## Escherichia coli leuS (Leucine--tRNA ligase) [P07813]

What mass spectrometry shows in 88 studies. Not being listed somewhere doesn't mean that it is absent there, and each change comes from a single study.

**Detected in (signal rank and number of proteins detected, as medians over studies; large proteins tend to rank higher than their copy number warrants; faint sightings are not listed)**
- cultured cells (Escherichia coli with Escherichia virus T7) [no. 96 of 2700 (1 study)]
- cultured cells (Escherichia coli with Piromyces finnis) [no. 160 of 1600 (1 study)]
- bdelloplasts (Escherichia coli with Bdellovibrio bacteriovorus) [no. 120 of 670 (1 study)]
- cultured cells [no. 190 of 1600 (73 studies, middle half 140 to 260)]
- biofilm [no. 230 of 2100 (2 studies, 210 to 260)]
- cultured cells (Escherichia coli with Eggerthella lenta) [no. 200 of 1300 (1 study)]
- cultured cells (Escherichia coli with Escherichia phage hildybeyeler) [no. 320 of 2400 (1 study)]
- adhered cells [no. 410 of 1000 (1 study)]
- SNU-C5 cells (Homo sapiens with Escherichia coli) [no. 3100 of 9100 (1 study)]

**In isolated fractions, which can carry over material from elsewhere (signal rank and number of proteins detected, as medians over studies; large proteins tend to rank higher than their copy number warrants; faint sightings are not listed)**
- cultured cells, OOPS interphase [no. 52 of 1100 (1 study)]
- culture medium (Escherichia phage lambda with Escherichia coli) [no. 69 of 1500 (1 study)]
- cultured cells, 20S particles [no. 66 of 1100 (1 study)]
- cultured cells, 30S ribosomal particles [no. 93 of 1000 (1 study)]
- cultured cells, Tris-soluble fraction [no. 120 of 830 (1 study)]
- cultured cells, 40S particles [no. 140 of 1000 (1 study)]
- cultured cells, soluble high molecular weight fraction [no. 200 of 1800 (1 study)]
- cultured cells, soluble fraction [no. 250 of 2100 (1 study)]
- cultured cells, 50S ribosomal particles [no. 180 of 860 (1 study)]
- cultured cells, ribosomes [no. 160 of 660 (1 study)]
- cultured cells, inclusion bodies [no. 230 of 1100 (1 study)]
- cultured cells, membrane vesicles [no. 300 of 1500 (1 study)]
- cultured cells, membrane vesicles, gradient fraction 10 [no. 260 of 1100 (1 study)]
- cultured cells, protein aggregates [no. 390 of 2400 (1 study)]
- cultured cells, insoluble fraction [no. 320 of 1500 (2 studies, 200 to 450)]
- cultured cells, membrane vesicles, gradient fraction 8 [no. 390 of 2000 (1 study)]
- cultured cells, membrane vesicles, gradient fraction 11 [no. 410 of 1900 (1 study)]
- cultured cells, membrane vesicles, gradient fraction 7 [no. 450 of 2000 (1 study)]
- cultured cells, membranes [no. 530 of 2000 (1 study)]
- cultured cells, membrane vesicles, gradient fraction 6 [no. 540 of 2000 (1 study)]

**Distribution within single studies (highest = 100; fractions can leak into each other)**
- fractions of cultured cells: membrane vesicles 100, membrane vesicles, gradient fraction 8 96, membrane vesicles, gradient fraction 10 85, membrane vesicles, gradient fraction 11 84, down to membrane vesicles, gradient fraction 4 55
- fractions of cultured cells: Tris-soluble fraction 100, Tris/Triton X-100-soluble fraction 2

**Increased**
- 90 min outgrowth vs stationary phase (0 min) — Escherichia coli K-12 cells growing in LB — 1.6x (n=2)
- glucose plus casamino acids vs glucose only, strain LY177 — Escherichia coli cells grown in M9 minimal medium — 1.6x (n=3)
- EPEC-0 infection (2 h) vs uninfected — human SNU-C5 colorectal cancer cells — 11x (n=2)
- EPEC-1 infection (2 h) vs uninfected — human SNU-C5 colorectal cancer cells — 55x (n=2)
- EPEC-2 infection (2 h) vs uninfected — human SNU-C5 colorectal cancer cells — 44x (n=2)
- EPEC-1 TirAA infection (2 h) vs uninfected — human SNU-C5 colorectal cancer cells — 66x (n=2)

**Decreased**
- periplasmic hGH production (DsbA signal peptide) vs empty vector — Escherichia coli W3110 Δrha cells carrying a rhamnose-inducible expression vector, grown in LB — 1.7x (n=3)
- sdsR deletion vs wild type — Escherichia coli K-12 MG1655 cells grown in Gutnick minimal medium and nitrogen-starved for 24 h — 1.4x (n=3)
- evolved K4Me1 vs K4e parental strain, during mevalonate production — engineered formatotrophic Escherichia coli K4 strains carrying the mevalonate pathway plasmid — 1.5x (n=4)
- evolved K4Me2 vs K4e parental strain — engineered formatotrophic Escherichia coli K4 strains — 1.6x (n=3)

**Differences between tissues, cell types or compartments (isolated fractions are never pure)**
- Tris/Triton X-100-soluble fraction vs Tris-soluble fraction — Escherichia coli K-12 MG1655 cells grown in LB to early stationary phase — 43x lower (n=3)
- outer membrane vesicles vs parent whole bacteria — Escherichia coli cultured cells — 3.4x lower (n=3)